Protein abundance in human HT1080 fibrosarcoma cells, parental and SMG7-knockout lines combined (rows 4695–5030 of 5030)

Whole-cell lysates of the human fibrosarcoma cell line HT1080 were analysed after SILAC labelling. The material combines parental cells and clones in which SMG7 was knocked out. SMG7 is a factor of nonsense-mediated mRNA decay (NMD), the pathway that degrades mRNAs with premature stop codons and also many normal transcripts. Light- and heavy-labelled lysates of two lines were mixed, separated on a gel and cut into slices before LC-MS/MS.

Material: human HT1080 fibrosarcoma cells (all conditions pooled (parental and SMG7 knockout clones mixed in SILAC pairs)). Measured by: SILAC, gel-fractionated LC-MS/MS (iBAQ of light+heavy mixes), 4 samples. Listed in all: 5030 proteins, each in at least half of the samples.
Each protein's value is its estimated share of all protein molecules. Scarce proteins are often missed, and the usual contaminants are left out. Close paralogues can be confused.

  MAP4K5 – Mitogen-activated protein kinase kinase kinase kinase 5 [Q9Y4K4] — 0.62 ppm
  NEPRO – Nucleolus and neural progenitor protein [Q6NW34] — 0.62 ppm
  ANKRD13A/ANKRD13D – Ankyrin repeat domain-containing protein 13A [Q8IZ07] — 0.62 ppm
  AGRN – Agrin [O00468] — 0.61 ppm
  DICER1 – Endoribonuclease Dicer [Q9UPY3] — 0.61 ppm
  ACTR5 – Actin-related protein 5 [Q9H9F9] — 0.61 ppm
  ARSB – Arylsulfatase B [P15848] — 0.61 ppm
  DDX28 – Probable ATP-dependent RNA helicase DDX28 [Q9NUL7] — 0.61 ppm
  APPL2 – DCC-interacting protein 13-beta [Q8NEU8] — 0.61 ppm
  PPP2R3A – Serine/threonine-protein phosphatase 2A regulatory subunit B'' subunit alpha [Q06190] — 0.61 ppm
  VPS41 – Vacuolar protein sorting-associated protein 41 homolog [P49754] — 0.6 ppm
  AASS – Alpha-aminoadipic semialdehyde synthase, mitochondrial [Q9UDR5] — 0.6 ppm
  IVNS1ABP – Influenza virus NS1A-binding protein [Q9Y6Y0] — 0.6 ppm
  CASP7 – Caspase-7 [P55210] — 0.6 ppm
  TACC3 – Transforming acidic coiled-coil-containing protein 3 [Q9Y6A5] — 0.59 ppm
  ACAD8 – Isobutyryl-CoA dehydrogenase, mitochondrial [Q9UKU7] — 0.59 ppm
  COL4A2 – Collagen alpha-2(IV) chain [P08572] — 0.59 ppm
  OSBPL10 – Oxysterol-binding protein-related protein 10 [Q9BXB5] — 0.59 ppm
  LRRC8E – Volume-regulated anion channel subunit LRRC8E [Q6NSJ5] — 0.58 ppm
  DOCK1 – Dedicator of cytokinesis protein 1 [Q14185] — 0.58 ppm
  PLXNA4 – Plexin-A4 [Q9HCM2] — 0.58 ppm
  HLTF – Helicase-like transcription factor [Q14527] — 0.58 ppm
  FHIP2B – FHF complex subunit HOOK-interacting protein 2B [Q86V87] — 0.57 ppm
  RNF31 – E3 ubiquitin-protein ligase RNF31 [Q96EP0] — 0.57 ppm
  DOCK9 – Dedicator of cytokinesis protein 9 [Q9BZ29] — 0.57 ppm
  MKLN1 – Muskelin [Q9UL63] — 0.57 ppm
  TBC1D2 – TBC1 domain family member 2A [Q9BYX2] — 0.57 ppm
  TRAPPC2B/TRAPPC2 – Trafficking protein particle complex subunit 2B [P0DI82] — 0.57 ppm
  NIPBL – Nipped-B-like protein [Q6KC79] — 0.57 ppm
  TTI1 – TELO2-interacting protein 1 homolog [O43156] — 0.56 ppm
  TTC39C – Tetratricopeptide repeat protein 39C [Q8N584] — 0.56 ppm
  CERS5 – Ceramide synthase 5 [Q8N5B7] — 0.56 ppm
  GAN – Gigaxonin [Q9H2C0] — 0.55 ppm
  TAF9/TAF9B – Transcription initiation factor TFIID subunit 9 [Q16594] — 0.54 ppm
  OBSCN – Obscurin [Q5VST9] — 0.54 ppm
  PMF1 – Polyamine-modulated factor 1 [Q6P1K2] — 0.54 ppm
  PAK3 – Serine/threonine-protein kinase PAK 3 [O75914] — 0.54 ppm
  GID4 – Glucose-induced degradation protein 4 homolog [Q8IVV7] — 0.54 ppm
  ACTR8 – Actin-related protein 8 [Q9H981] — 0.53 ppm
  DHX8 – ATP-dependent RNA helicase DHX8 [Q14562] — 0.53 ppm
  PTCD1 – Pentatricopeptide repeat-containing protein 1, mitochondrial [O75127] — 0.53 ppm
  SCAF8 – SR-related and CTD-associated factor 8 [Q9UPN6] — 0.53 ppm
  XIAP – E3 ubiquitin-protein ligase XIAP [P98170] — 0.53 ppm
  TLN2 – Talin-2 [Q9Y4G6] — 0.52 ppm
  ANKLE2 – Ankyrin repeat and LEM domain-containing protein 2 [Q86XL3] — 0.52 ppm
  AGL – Glycogen debranching enzyme [P35573] — 0.52 ppm
  RNF2 – E3 ubiquitin-protein ligase RING2 [Q99496] — 0.52 ppm
  MED24 – Mediator of RNA polymerase II transcription subunit 24 [O75448] — 0.51 ppm
  ERCC6L – DNA excision repair protein ERCC-6-like [Q2NKX8] — 0.51 ppm
  UBA7 – Ubiquitin-like modifier-activating enzyme 7 [P41226] — 0.51 ppm
  CHD8 – Chromodomain-helicase-DNA-binding protein 8 [Q9HCK8] — 0.51 ppm
  ZFP91 – E3 ubiquitin-protein ligase ZFP91 [Q96JP5] — 0.51 ppm
  GTPBP6 – Putative GTP-binding protein 6 [O43824] — 0.51 ppm
  IRF9 – Interferon regulatory factor 9 [Q00978] — 0.5 ppm
  TRUB2 – Pseudouridylate synthase TRUB2, mitochondrial [O95900] — 0.5 ppm
  KCNMA1 – Calcium-activated potassium channel subunit alpha-1 [Q12791] — 0.5 ppm
  RUFY1 – RUN and FYVE domain-containing protein 1 [Q96T51] — 0.5 ppm
  AHCTF1 – Protein ELYS [Q8WYP5] — 0.5 ppm
  TJAP1 – Tight junction-associated protein 1 [Q5JTD0] — 0.5 ppm
  ACAD10 – Acyl-CoA dehydrogenase family member 10 [Q6JQN1] — 0.5 ppm
  FEM1B – Protein fem-1 homolog B [Q9UK73] — 0.49 ppm
  CRYBG1 – Beta/gamma crystallin domain-containing protein 1 [Q9Y4K1] — 0.49 ppm
  KATNAL1 – Katanin p60 ATPase-containing subunit A-like 1 [Q9BW62] — 0.49 ppm
  GDAP2 – Ganglioside-induced differentiation-associated protein 2 [Q9NXN4] — 0.48 ppm
  SCYL3 – Protein-associating with the carboxyl-terminal domain of ezrin [Q8IZE3] — 0.48 ppm
  CSPG4 – Chondroitin sulfate proteoglycan 4 [Q6UVK1] — 0.48 ppm
  ANKRD20A12P – Putative ankyrin repeat domain-containing protein 20A12 pseudogene [Q8NF67] — 0.48 ppm
  MINDY1 – Ubiquitin carboxyl-terminal hydrolase MINDY-1 [Q8N5J2] — 0.48 ppm
  HERC2 – E3 ubiquitin-protein ligase HERC2 [O95714] — 0.48 ppm
  POLR3A – DNA-directed RNA polymerase III subunit RPC1 [O14802] — 0.47 ppm
  NTHL1 – Endonuclease III-like protein 1 [P78549] — 0.47 ppm
  WDR44 – WD repeat-containing protein 44 [Q5JSH3] — 0.47 ppm
  ESRRA/ESRRB – Steroid hormone receptor ERR1 [P11474] — 0.47 ppm
  GCC1 – GRIP and coiled-coil domain-containing protein 1 [Q96CN9] — 0.47 ppm
  PRAME – Melanoma antigen preferentially expressed in tumors [P78395] — 0.46 ppm
  PCIF1 – mRNA (2'-O-methyladenosine-N(6)-)-methyltransferase [Q9H4Z3] — 0.46 ppm
  MAN1A1 – Mannosyl-oligosaccharide 1,2-alpha-mannosidase IA [P33908] — 0.46 ppm
  ARHGAP29 – Rho GTPase-activating protein 29 [Q52LW3] — 0.46 ppm
  TANC1 – Protein TANC1 [Q9C0D5] — 0.46 ppm
  STAT5B/STAT5A – Signal transducer and activator of transcription 5B [P51692] — 0.46 ppm
  XPO6 – Exportin-6 [Q96QU8] — 0.46 ppm
  SMARCAL1 – SWI/SNF-related matrix-associated actin-dependent regulator of chromatin subfamily A-like protein 1 [Q9NZC9] — 0.46 ppm
  PPP1R12C – Protein phosphatase 1 regulatory subunit 12C [Q9BZL4] — 0.46 ppm
  POM121/POM121C – Nuclear envelope pore membrane protein POM 121 [Q96HA1] — 0.45 ppm
  NISCH – Nischarin [Q9Y2I1] — 0.45 ppm
  FBXO45 – F-box/SPRY domain-containing protein 1 [P0C2W1] — 0.45 ppm
  MARS2 – Methionine--tRNA ligase, mitochondrial [Q96GW9] — 0.45 ppm
  ZNF316 – Zinc finger protein 316 [A6NFI3] — 0.45 ppm
  SEC16A – Protein transport protein Sec16A [O15027] — 0.45 ppm
  AMY2B/AMY2A – Alpha-amylase 2B [P19961] — 0.45 ppm
  UIMC1 – BRCA1-A complex subunit RAP80 [Q96RL1] — 0.45 ppm
  PIEZO1 – Piezo-type mechanosensitive ion channel component 1 [Q92508] — 0.45 ppm
  DNAJC16 – DnaJ homolog subfamily C member 16 [Q9Y2G8] — 0.44 ppm
  LRRC41 – Leucine-rich repeat-containing protein 41 [Q15345] — 0.44 ppm
  TAOK1 – Serine/threonine-protein kinase TAO1 [Q7L7X3] — 0.44 ppm
  ZC3H13 – Zinc finger CCCH domain-containing protein 13 [Q5T200] — 0.43 ppm
  VPS13A – Intermembrane lipid transfer protein VPS13A [Q96RL7] — 0.43 ppm
  TAF6 – Transcription initiation factor TFIID subunit 6 [P49848] — 0.43 ppm
  CLASP2 – CLIP-associating protein 2 [O75122] — 0.42 ppm
  SYNPO – Synaptopodin [Q8N3V7] — 0.42 ppm
  NGLY1 – Peptide-N(4)-(N-acetyl-beta-glucosaminyl)asparagine amidase [Q96IV0] — 0.42 ppm
  RIOK3 – Serine/threonine-protein kinase RIO3 [O14730] — 0.42 ppm
  RASAL2 – Ras GTPase-activating protein nGAP [Q9UJF2] — 0.42 ppm
  ALAS1 – 5-aminolevulinate synthase, non-specific, mitochondrial [P13196] — 0.42 ppm
  OCRL – Inositol polyphosphate 5-phosphatase OCRL [Q01968] — 0.42 ppm
  STC2 – Stanniocalcin-2 [O76061] — 0.41 ppm
  YTHDC2 – 3'-5' RNA helicase YTHDC2 [Q9H6S0] — 0.41 ppm
  AMFR – E3 ubiquitin-protein ligase AMFR [Q9UKV5] — 0.41 ppm
  ITCH/WWP1 – E3 ubiquitin-protein ligase Itchy homolog [Q96J02] — 0.41 ppm
  SRC – Proto-oncogene tyrosine-protein kinase Src [P12931] — 0.41 ppm
  CAPN7 – Calpain-7 [Q9Y6W3] — 0.41 ppm
  SPG7 – Mitochondrial inner membrane m-AAA protease component paraplegin [Q9UQ90] — 0.41 ppm
  CTNNAL1 – Alpha-catulin [Q9UBT7] — 0.41 ppm
  KIDINS220 – Kinase D-interacting substrate of 220 kDa [Q9ULH0] — 0.41 ppm
  HAUS3 – HAUS augmin-like complex subunit 3 [Q68CZ6] — 0.41 ppm
  TRABD – TraB domain-containing protein [Q9H4I3] — 0.4 ppm
  PKD2 – Polycystin-2 [Q13563] — 0.4 ppm
  KMT2A – Histone-lysine N-methyltransferase 2A [Q03164] — 0.4 ppm
  RPTOR – Regulatory-associated protein of mTOR [Q8N122] — 0.4 ppm
  HECTD4 – Probable E3 ubiquitin-protein ligase HECTD4 [Q9Y4D8] — 0.4 ppm
  EHMT2 – Histone-lysine N-methyltransferase EHMT2 [Q96KQ7] — 0.39 ppm
  PHC2 – Polyhomeotic-like protein 2 [Q8IXK0] — 0.39 ppm
  TRHDE – Thyrotropin-releasing hormone-degrading ectoenzyme [Q9UKU6] — 0.39 ppm
  ERBIN – Erbin [Q96RT1] — 0.39 ppm
  GALNT14 – Polypeptide N-acetylgalactosaminyltransferase 14 [Q96FL9] — 0.39 ppm
  ZBTB7A – Zinc finger and BTB domain-containing protein 7A [O95365] — 0.39 ppm
  RGPD3/RGPD4/RGPD1 – RanBP2-like and GRIP domain-containing protein 3 [A6NKT7] — 0.38 ppm
  ARID1A – AT-rich interactive domain-containing protein 1A [O14497] — 0.38 ppm
  NEDD4 – E3 ubiquitin-protein ligase NEDD4 [P46934] — 0.38 ppm
  CPAP – Centrosomal P4.1-associated protein [Q9HC77] — 0.38 ppm
  ITPR1 – Inositol 1,4,5-trisphosphate-gated calcium channel ITPR1 [Q14643] — 0.38 ppm
  MROH1 – Maestro heat-like repeat-containing protein family member 1 [Q8NDA8] — 0.38 ppm
  SELENOF – Selenoprotein F [O60613] — 0.38 ppm
  OXNAD1 – Oxidoreductase NAD-binding domain-containing protein 1 [Q96HP4] — 0.37 ppm
  PIK3C2A – Phosphatidylinositol 4-phosphate 3-kinase C2 domain-containing subunit alpha [O00443] — 0.37 ppm
  ATRX – Transcriptional regulator ATRX [P46100] — 0.37 ppm
  TMF1 – TATA element modulatory factor [P82094] — 0.37 ppm
  GSTCD – Glutathione S-transferase C-terminal domain-containing protein [Q8NEC7] — 0.37 ppm
  FIG4 – Polyphosphoinositide phosphatase [Q92562] — 0.37 ppm
  ZFYVE21 – Zinc finger FYVE domain-containing protein 21 [Q9BQ24] — 0.36 ppm
  SV2A – Synaptic vesicle glycoprotein 2A [Q7L0J3] — 0.36 ppm
  KIF3C/KIF3B – Kinesin-like protein KIF3C [O14782] — 0.36 ppm
  UGGT2 – UDP-glucose:glycoprotein glucosyltransferase 2 [Q9NYU1] — 0.36 ppm
  MED14 – Mediator of RNA polymerase II transcription subunit 14 [O60244] — 0.36 ppm
  DPP8 – Dipeptidyl peptidase 8 [Q6V1X1] — 0.35 ppm
  FKBP15 – FK506-binding protein 15 [Q5T1M5] — 0.35 ppm
  GALNS – N-acetylgalactosamine-6-sulfatase [P34059] — 0.35 ppm
  ERCC5 – DNA excision repair protein ERCC-5 [P28715] — 0.35 ppm
  MMS22L – Protein MMS22-like [Q6ZRQ5] — 0.35 ppm
  LRCH1 – Leucine-rich repeat and calponin homology domain-containing protein 1 [Q9Y2L9] — 0.35 ppm
  XPO4 – Exportin-4 [Q9C0E2] — 0.35 ppm
  MALT1 – Mucosa-associated lymphoid tissue lymphoma translocation protein 1 [Q9UDY8] — 0.35 ppm
  NOTCH2 – Neurogenic locus notch homolog protein 2 [Q04721] — 0.34 ppm
  MOCOS – Molybdenum cofactor sulfurase [Q96EN8] — 0.34 ppm
  GOLGA4 – Golgin subfamily A member 4 [Q13439] — 0.34 ppm
  POGLUT2 – Protein O-glucosyltransferase 2 [Q6UW63] — 0.34 ppm
  ANTXR2 – Anthrax toxin receptor 2 [P58335] — 0.34 ppm
  ECM1 – Extracellular matrix protein 1 [Q16610] — 0.33 ppm
  TBCK – TBC domain-containing protein kinase-like protein [Q8TEA7] — 0.33 ppm
  RIPOR1 – Rho family-interacting cell polarization regulator 1 [Q6ZS17] — 0.33 ppm
  ARAP3 – Arf-GAP with Rho-GAP domain, ANK repeat and PH domain-containing protein 3 [Q8WWN8] — 0.33 ppm
  CUX1 – Homeobox protein cut-like 1 [P39880] — 0.33 ppm
  GPSM1 – G-protein-signaling modulator 1 [Q86YR5] — 0.33 ppm
  ARHGEF10 – Rho guanine nucleotide exchange factor 10 [O15013] — 0.33 ppm
  SPAG5 – Sperm-associated antigen 5 [Q96R06] — 0.32 ppm
  ATP13A3 – Polyamine-transporting ATPase 13A3 [Q9H7F0] — 0.32 ppm
  GALNT11 – Polypeptide N-acetylgalactosaminyltransferase 11 [Q8NCW6] — 0.32 ppm
  ZNF143 – Zinc finger protein 143 [P52747] — 0.31 ppm
  RCCD1 – RCC1 domain-containing protein 1 [A6NED2] — 0.31 ppm
  UBIAD1 – UbiA prenyltransferase domain-containing protein 1 [Q9Y5Z9] — 0.31 ppm
  SNX8 – Sorting nexin-8 [Q9Y5X2] — 0.31 ppm
  NCAPG2 – Condensin-2 complex subunit G2 [Q86XI2] — 0.31 ppm
  CAMKK1 – Calcium/calmodulin-dependent protein kinase kinase 1 [Q8N5S9] — 0.31 ppm
  SACS – Sacsin [Q9NZJ4] — 0.31 ppm
  LCMT2 – tRNA wybutosine-synthesizing protein 4 [O60294] — 0.31 ppm
  EEF2K – Eukaryotic elongation factor 2 kinase [O00418] — 0.3 ppm
  POLR3E – DNA-directed RNA polymerase III subunit RPC5 [Q9NVU0] — 0.3 ppm
  GRIPAP1 – GRIP1-associated protein 1 [Q4V328] — 0.3 ppm
  NCAPH2 – Condensin-2 complex subunit H2 [Q6IBW4] — 0.3 ppm
  GHDC – GH3 domain-containing protein [Q8N2G8] — 0.3 ppm
  FANCD2 – Fanconi anemia group D2 protein [Q9BXW9] — 0.3 ppm
  IPO13 – Importin-13 [O94829] — 0.3 ppm
  PHRF1 – PHD and RING finger domain-containing protein 1 [Q9P1Y6] — 0.29 ppm
  PTPRG – Receptor-type tyrosine-protein phosphatase gamma [P23470] — 0.29 ppm
  COL4A1 – Collagen alpha-1(IV) chain [P02462] — 0.29 ppm
  DUSP11 – RNA/RNP complex-1-interacting phosphatase [O75319] — 0.29 ppm
  KCNN4 – Intermediate conductance calcium-activated potassium channel protein 4 [O15554] — 0.29 ppm
  PLEKHA5 – Pleckstrin homology domain-containing family A member 5 [Q9HAU0] — 0.28 ppm
  KIF3A – Kinesin-like protein KIF3A [Q9Y496] — 0.28 ppm
  COQ6 – Ubiquinone biosynthesis monooxygenase COQ6, mitochondrial [Q9Y2Z9] — 0.28 ppm
  STX1A – Syntaxin-1A [Q16623] — 0.28 ppm
  SQLE – Squalene monooxygenase [Q14534] — 0.28 ppm
  DDX31 – ATP-dependent DNA helicase DDX31 [Q9H8H2] — 0.28 ppm
  POLR3B – DNA-directed RNA polymerase III subunit RPC2 [Q9NW08] — 0.27 ppm
  FAM120B – Constitutive coactivator of peroxisome proliferator-activated receptor gamma [Q96EK7] — 0.27 ppm
  PREX1 – Phosphatidylinositol 3,4,5-trisphosphate-dependent Rac exchanger 1 protein [Q8TCU6] — 0.27 ppm
  RUFY2 – RUN and FYVE domain-containing protein 2 [Q8WXA3] — 0.27 ppm
  USP48 – Ubiquitin carboxyl-terminal hydrolase 48 [Q86UV5] — 0.27 ppm
  KDM4B – Lysine-specific demethylase 4B [O94953] — 0.27 ppm
  TNS3 – Tensin-3 [Q68CZ2] — 0.26 ppm
  SPTLC3 – Serine palmitoyltransferase 3 [Q9NUV7] — 0.26 ppm
  ALG6 – Dolichyl pyrophosphate Man9GlcNAc2 alpha-1,3-glucosyltransferase [Q9Y672] — 0.26 ppm
  ARHGAP31 – Rho GTPase-activating protein 31 [Q2M1Z3] — 0.26 ppm
  MYH16 – Putative uncharacterized protein MYH16 [Q9H6N6] — 0.25 ppm
  PHLDB1 – Pleckstrin homology-like domain family B member 1 [Q86UU1] — 0.25 ppm
  PKN2 – Serine/threonine-protein kinase N2 [Q16513] — 0.25 ppm
  TTN – Titin [Q8WZ42] — 0.25 ppm
  KIF1C – Kinesin-like protein KIF1C [O43896] — 0.25 ppm
  RABGAP1L – Rab GTPase-activating protein 1-like [Q5R372] — 0.25 ppm
  HELZ2 – 3'-5' exoribonuclease HELZ2 [Q9BYK8] — 0.25 ppm
  SPTBN2 – Spectrin beta chain, non-erythrocytic 2 [O15020] — 0.25 ppm
  SETDB1 – Histone-lysine N-methyltransferase SETDB1 [Q15047] — 0.25 ppm
  CTIF – CBP80/20-dependent translation initiation factor [O43310] — 0.25 ppm
  RFC1 – Replication factor C subunit 1 [P35251] — 0.25 ppm
  PLEKHA7 – Pleckstrin homology domain-containing family A member 7 [Q6IQ23] — 0.24 ppm
  DDX55 – ATP-dependent RNA helicase DDX55 [Q8NHQ9] — 0.24 ppm
  KIF1B – Kinesin-like protein KIF1B [O60333] — 0.24 ppm
  CHD2 – Chromodomain-helicase-DNA-binding protein 2 [O14647] — 0.23 ppm
  CIT – Citron Rho-interacting kinase [O14578] — 0.23 ppm
  DENND4C – DENN domain-containing protein 4C [Q5VZ89] — 0.23 ppm
  TTC5 – Tetratricopeptide repeat protein 5 [Q8N0Z6] — 0.23 ppm
  CDAN1 – Codanin-1 [Q8IWY9] — 0.23 ppm
  IFRD1 – Interferon-related developmental regulator 1 [O00458] — 0.23 ppm
  EXOG – Nuclease EXOG, mitochondrial [Q9Y2C4] — 0.23 ppm
  LGALS7 – Galectin-7 [P47929] — 0.22 ppm
  SPECC1L – Cytospin-A [Q69YQ0] — 0.22 ppm
  PPP3CC – Serine/threonine-protein phosphatase 2B catalytic subunit gamma isoform [P48454] — 0.22 ppm
  CACTIN – Splicing factor Cactin [Q8WUQ7] — 0.22 ppm
  ADAM17 – Disintegrin and metalloproteinase domain-containing protein 17 [P78536] — 0.22 ppm
  ZNF148 – Zinc finger protein 148 [Q9UQR1] — 0.22 ppm
  TRAPPC8 – Trafficking protein particle complex subunit 8 [Q9Y2L5] — 0.21 ppm
  TBC1D1 – TBC1 domain family member 1 [Q86TI0] — 0.21 ppm
  ZSWIM8 – Zinc finger SWIM domain-containing protein 8 [A7E2V4] — 0.21 ppm
  ETV6 – Transcription factor ETV6 [P41212] — 0.2 ppm
  DIAPH2 – Protein diaphanous homolog 2 [O60879] — 0.2 ppm
  DDX60 – Probable ATP-dependent RNA helicase DDX60 [Q8IY21] — 0.2 ppm
  OSBPL6 – Oxysterol-binding protein-related protein 6 [Q9BZF3] — 0.2 ppm
  SNX14 – Sorting nexin-14 [Q9Y5W7] — 0.2 ppm
  RAF1 – RAF proto-oncogene serine/threonine-protein kinase [P04049] — 0.2 ppm
  CENPH – Centromere protein H [Q9H3R5] — 0.2 ppm
  DNM1 – Dynamin-1 [Q05193] — 0.2 ppm
  NOL8 – Nucleolar protein 8 [Q76FK4] — 0.2 ppm
  TMEM132A – Transmembrane protein 132A [Q24JP5] — 0.19 ppm
  ATG9A – Autophagy-related protein 9A [Q7Z3C6] — 0.19 ppm
  TCP11L1 – T-complex protein 11-like protein 1 [Q9NUJ3] — 0.19 ppm
  ADGRG1 – Adhesion G-protein coupled receptor G1 [Q9Y653] — 0.19 ppm
  ARHGAP22 – Rho GTPase-activating protein 22 [Q7Z5H3] — 0.19 ppm
  ATRN – Attractin [O75882] — 0.18 ppm
  PAPPA – Pappalysin-1 [Q13219] — 0.18 ppm
  RICTOR – Rapamycin-insensitive companion of mTOR [Q6R327] — 0.18 ppm
  ATG2A – Autophagy-related protein 2 homolog A [Q2TAZ0] — 0.18 ppm
  F8A1 – 40-kDa huntingtin-associated protein [P23610] — 0.18 ppm
  RBBP6 – E3 ubiquitin-protein ligase RBBP6 [Q7Z6E9] — 0.18 ppm
  ALKBH8 – tRNA (carboxymethyluridine(34)-5-O)-methyltransferase ALKBH8 [Q96BT7] — 0.17 ppm
  ARHGEF12 – Rho guanine nucleotide exchange factor 12 [Q9NZN5] — 0.17 ppm
  RALGAPB – Ral GTPase-activating protein subunit beta [Q86X10] — 0.17 ppm
  COX11 – Cytochrome c oxidase assembly protein COX11, mitochondrial [Q9Y6N1] — 0.17 ppm
  AP5B1 – AP-5 complex subunit beta-1 [Q2VPB7] — 0.17 ppm
  KIF1A – Kinesin-like protein KIF1A [Q12756] — 0.16 ppm
  AKAP11 – A-kinase anchor protein 11 [Q9UKA4] — 0.16 ppm
  ELOA – Elongin-A [Q14241] — 0.16 ppm
  NCOR2 – Nuclear receptor corepressor 2 [Q9Y618] — 0.16 ppm
  ANO6 – Anoctamin-6 [Q4KMQ2] — 0.16 ppm
  TRIM5 – Tripartite motif-containing protein 5 [Q9C035] — 0.16 ppm
  SLC12A2 – Solute carrier family 12 member 2 [P55011] — 0.16 ppm
  ECT2 – Protein ECT2 [Q9H8V3] — 0.16 ppm
  DOCK4 – Dedicator of cytokinesis protein 4 [Q8N1I0] — 0.16 ppm
  SBNO1 – Protein strawberry notch homolog 1 [A3KN83] — 0.16 ppm
  MED1 – Mediator of RNA polymerase II transcription subunit 1 [Q15648] — 0.16 ppm
  FASTKD3 – FAST kinase domain-containing protein 3, mitochondrial [Q14CZ7] — 0.15 ppm
  SMC6 – Structural maintenance of chromosomes protein 6 [Q96SB8] — 0.15 ppm
  ZYG11B – Protein zyg-11 homolog B [Q9C0D3] — 0.15 ppm
  PGGT1B – Geranylgeranyl transferase type-1 subunit beta [P53609] — 0.15 ppm
  WDR62 – WD repeat-containing protein 62 [O43379] — 0.15 ppm
  ITPR2 – Inositol 1,4,5-trisphosphate-gated calcium channel ITPR2 [Q14571] — 0.14 ppm
  ALDH1A3 – Retinaldehyde dehydrogenase 3 [P47895] — 0.14 ppm
  AKAP13 – A-kinase anchor protein 13 [Q12802] — 0.14 ppm
  TPCN1 – Two pore channel protein 1 [Q9ULQ1] — 0.14 ppm
  SBF1 – Myotubularin-related protein 5 [O95248] — 0.14 ppm
  PAXBP1 – PAX3- and PAX7-binding protein 1 [Q9Y5B6] — 0.14 ppm
  URGCP – Up-regulator of cell proliferation [Q8TCY9] — 0.14 ppm
  TYSND1 – Peroxisomal leader peptide-processing protease [Q2T9J0] — 0.13 ppm
  NBN – Nibrin [O60934] — 0.13 ppm
  TENM3 – Teneurin-3 [Q9P273] — 0.13 ppm
  ANKRD44 – Serine/threonine-protein phosphatase 6 regulatory ankyrin repeat subunit B [Q8N8A2] — 0.12 ppm
  CRTC2 – CREB-regulated transcription coactivator 2 [Q53ET0] — 0.12 ppm
  GRK2/GRK3 – Beta-adrenergic receptor kinase 1 [P25098] — 0.12 ppm
  WAPL – Wings apart-like protein homolog [Q7Z5K2] — 0.12 ppm
  DGKQ – Diacylglycerol kinase theta [P52824] — 0.12 ppm
  TANGO6 – Transport and Golgi organization protein 6 homolog [Q9C0B7] — 0.12 ppm
  TRIM11 – E3 ubiquitin-protein ligase TRIM11 [Q96F44] — 0.11 ppm
  NLRX1 – NLR family member X1 [Q86UT6] — 0.11 ppm
  NFXL1 – NF-X1-type zinc finger protein NFXL1 [Q6ZNB6] — 0.11 ppm
  STK11IP – Serine/threonine-protein kinase 11-interacting protein [Q8N1F8] — 0.11 ppm
  GOLGA5 – Golgin subfamily A member 5 [Q8TBA6] — 0.1 ppm
  RNF123 – E3 ubiquitin-protein ligase RNF123 [Q5XPI4] — 0.1 ppm
  TRPM4 – Transient receptor potential cation channel subfamily M member 4 [Q8TD43] — 0.1 ppm
  TRIM41 – E3 ubiquitin-protein ligase TRIM41 [Q8WV44] — 0.1 ppm
  TTC17 – Tetratricopeptide repeat protein 17 [Q96AE7] — 0.1 ppm
  MADD – MAP kinase-activating death domain protein [Q8WXG6] — 0.1 ppm
  RBM15B – Putative RNA-binding protein 15B [Q8NDT2] — 0.098 ppm
  KATNA1 – Katanin p60 ATPase-containing subunit A1 [O75449] — 0.096 ppm
  ZMYND8 – MYND-type zinc finger-containing chromatin reader ZMYND8 [Q9ULU4] — 0.096 ppm
  UBE3B – Ubiquitin-protein ligase E3B [Q7Z3V4] — 0.094 ppm
  RBM6 – RNA-binding protein 6 [P78332] — 0.093 ppm
  RTTN – Rotatin [Q86VV8] — 0.092 ppm
  ALG11 – GDP-Man:Man(3)GlcNAc(2)-PP-Dol alpha-1,2-mannosyltransferase [Q2TAA5] — 0.092 ppm
  WDFY3 – WD repeat and FYVE domain-containing protein 3 [Q8IZQ1] — 0.091 ppm
  SAMD9L – Sterile alpha motif domain-containing protein 9-like [Q8IVG5] — 0.09 ppm
  ITGA4 – Integrin alpha-4 [P13612] — 0.086 ppm
  WDR7 – WD repeat-containing protein 7 [Q9Y4E6] — 0.084 ppm
  ANK2 – Ankyrin-2 [Q01484] — 0.083 ppm
  IRS1 – Insulin receptor substrate 1 [P35568] — 0.082 ppm
  PIK3R1 – Phosphatidylinositol 3-kinase regulatory subunit alpha [P27986] — 0.079 ppm
  AGO3/AGO4 – Protein argonaute-3 [Q9H9G7] — 0.077 ppm
  NEO1 – Neogenin [Q92859] — 0.077 ppm
  SELENON – Selenoprotein N [Q9NZV5] — 0.077 ppm
  DHX32 – Putative pre-mRNA-splicing factor ATP-dependent RNA helicase DHX32 [Q7L7V1] — 0.077 ppm
  AKAP1 – A-kinase anchor protein 1, mitochondrial [Q92667] — 0.075 ppm
  SIPA1L3 – Signal-induced proliferation-associated 1-like protein 3 [O60292] — 0.067 ppm
  UBR3 – E3 ubiquitin-protein ligase UBR3 [Q6ZT12] — 0.063 ppm
  RSPRY1 – RING finger and SPRY domain-containing protein 1 [Q96DX4] — 0.061 ppm
  KCTD10 – BTB/POZ domain-containing adapter for CUL3-mediated RhoA degradation protein 3 [Q9H3F6] — 0.061 ppm
  RAD17 – Cell cycle checkpoint protein RAD17 [O75943] — 0.058 ppm
  KDM5A – Lysine-specific demethylase 5A [P29375] — 0.055 ppm
  HAUS6 – HAUS augmin-like complex subunit 6 [Q7Z4H7] — 0.053 ppm
  TIMELESS – Protein timeless homolog [Q9UNS1] — 0.046 ppm
  EHBP1 – EH domain-binding protein 1 [Q8NDI1] — 0.045 ppm
  MYO9B – Unconventional myosin-IXb [Q13459] — 0.044 ppm
  APBB2/APBB1 – Amyloid beta precursor protein binding family B member 2 [Q92870] — 0.044 ppm
  APAF1 – Apoptotic protease-activating factor 1 [O14727] — 0.043 ppm
  CAMSAP2 – Calmodulin-regulated spectrin-associated protein 2 [Q08AD1] — 0.04 ppm
  DHX34 – Probable ATP-dependent RNA helicase DHX34 [Q14147] — 0.03 ppm
  RAB11FIP1/RAB11FIP2 – Rab11 family-interacting protein 1 [Q6WKZ4] — 0.029 ppm
  PNMA1 – Paraneoplastic antigen Ma1 [Q8ND90] — 0.022 ppm
  VPS13D – Intermembrane lipid transfer protein VPS13D [Q5THJ4] — 0.0076 ppm